## tig – Trigger factor in Zymomonas mobilis

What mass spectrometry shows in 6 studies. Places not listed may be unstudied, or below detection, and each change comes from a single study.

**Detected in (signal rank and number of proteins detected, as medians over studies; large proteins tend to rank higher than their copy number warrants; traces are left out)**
cultured cells [rank 18 of 1500 (6 studies, 16 to 30)]

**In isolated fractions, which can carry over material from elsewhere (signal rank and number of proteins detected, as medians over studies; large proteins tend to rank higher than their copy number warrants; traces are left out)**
cultured cells, culture medium [rank 52 of 1200 (1 study)]

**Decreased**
cell pellets of Zymomonas mobilis ZM4 expressing Caulobacter crescentus glycosyl hydrolase GH3; cellobiose-adapted growth vs glucose growth: 1.8x (n=3)
Zymomonas mobilis ZM4 cells grown in rich medium with glucose; aerobic vs anaerobic growth, rich medium, stationary phase: 1.5x (n=3)